# POU domain, class 3, transcription factor 3 (POU3F3) in Homo sapiens

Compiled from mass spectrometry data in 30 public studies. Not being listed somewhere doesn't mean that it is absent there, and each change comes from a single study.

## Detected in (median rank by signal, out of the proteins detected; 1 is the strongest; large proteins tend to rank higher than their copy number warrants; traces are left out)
  ventricular zone — no. 980 of 2600 (1 study)
  frontal lobe — no. 1200 of 3000 (1 study)
  brain — no. 2100 of 6300 (1 study)
  iPSC-derived astrocytes (Homo sapiens with JC polyomavirus) — no. 3000 of 7600 (1 study)
  telencephalic organoids — no. 2800 of 5900 (1 study)
  kidney organoids — no. 2200 of 3500 (1 study)
  SK-N-BE(2) cells — no. 3000 of 6000 (1 study)
  cortical organoids — no. 2700 of 4700 (2 studies, 2400 to 3100)
  midbrain organoids — no. 3500 of 6300 (1 study)
  double-positive cells — no. 3400 of 5800 (1 study)
  neurons — no. 3600 of 5800 (1 study)
  293T cells — no. 4100 of 7600 (1 study)
  293T cells (Homo sapiens with Severe acute respiratory syndrome coronavirus 2) — no. 4300 of 7600 (1 study)
  HEK293 cells — no. 4400 of 8200 (5 studies, 3300 to 5300)
  astrocytes (Homo sapiens with Human immunodeficiency virus 1 with Severe acute respiratory syndrome coronavirus 2) — no. 3800 of 5600 (1 study)
  neural progenitor cells — no. 4200 of 6700 (2 studies, 3300 to 5100)
  proximal tubular epithelial cells — no. 4400 of 6400 (1 study)
  iPSC-derived neuronal cells — no. 5000 of 7600 (1 study)
  neural stem cells — no. 5600 of 8400 (2 studies, 4500 to 6600)
  iPSC-derived neural cells — no. 5700 of 8300 (1 study)

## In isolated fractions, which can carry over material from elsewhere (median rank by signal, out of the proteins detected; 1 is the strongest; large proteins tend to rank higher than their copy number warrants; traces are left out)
  fetal cortex cerebroids, soluble ECM fraction — no. 780 of 2800 (1 study)

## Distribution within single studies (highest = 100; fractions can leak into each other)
  bone cancer cell lines 100, central nervous system cancer cell lines 15, kidney cancer cell lines 14, stomach cancer cell lines 6, down to pleura cancer cell lines 3
  SUP-B15 cells 100, REH cells 21, Jurkat cells 21, P30-OHKUBO cells 18, down to ALL-PO cells 5

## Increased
  HIV-1 and SARS-CoV-2 co-infection vs mock [primary human brain astrocytes cultured from healthy cortical tissue]: 1.6x (n=3)
  day 43 vs day 0 of differentiation [human cerebral organoids derived from stem cells]: 1.8x (n=4)
  cortical organoids (IDMA medium) vs undifferentiated iPSCs [10-week cortical organoids differentiated from human induced pluripotent stem cells vs human induced pluripotent stem cells (UCLiOO017-A-1 line)]: quantified only in IDMA organoid (n=3)
  day 14 of neuronal induction vs undifferentiated iPSCs [human iPSC-derived cells carrying doxycycline-inducible NGN2, cultured feeder-free]: quantified only in Day 14 neurons (n=3)
  day 120 vs day 40 in hSYN1::dTomato+ neurons [hSYN1::dTomato-positive cells FACS-sorted from telencephalic organoids grown from human H9 dual reporter stem cells]: 3x (n=3)

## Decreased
  ATP5F1B knockout vs wild type [human HEK293 cells]: 3.4x (n=3)
  hypoxia (1% O2, 1 week) vs normoxia (21% O2) [human HEK293 wild-type cells]: 2.1x (n=3)
  day 18 vs day 0 of neuronal induction, 2D culture [human ReNcell neural stem cells differentiated into neurons]: 1.5x (n=2)

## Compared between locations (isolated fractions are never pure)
  cortical plate vs ventricular zone [microdissected layers of human developing neocortex]: 16x lower (n=4, technical repeats)
  nuclear fraction vs cytoplasmic fraction [Homo sapiens HEK293F cells]: quantified only in nucleus input (n=4)
  nucleus vs whole cell input [human neural stem cells]: 2.3x higher (n=4)
  hSYN1::dTomato+ neurons vs SOX2::EGFP+ progenitors at day 60 [Homo sapiens]: 1.7x lower (n=3)
  hSYN1::dTomato+ neurons vs SOX2::EGFP+ progenitors at day 120 [Homo sapiens]: 1.3x higher (n=3)